## GIGYF2, GRB10 interacting GYF protein 2 in Chlorocebus sabaeus [A0A0D9R2A7]

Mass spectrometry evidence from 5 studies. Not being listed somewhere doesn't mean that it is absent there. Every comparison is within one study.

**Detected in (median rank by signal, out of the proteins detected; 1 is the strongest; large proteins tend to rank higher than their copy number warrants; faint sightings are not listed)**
Vero E6 cells (Chlorocebus sabaeus with Severe acute respiratory syndrome coronavirus 2); rank 1400 of 4300 (4 studies, 380 to 3400)
COS-7 cells; rank 2400 of 7900 (1 study)
Vero E6 cells; rank 2000 of 5100 (2 studies, 450 to 3600)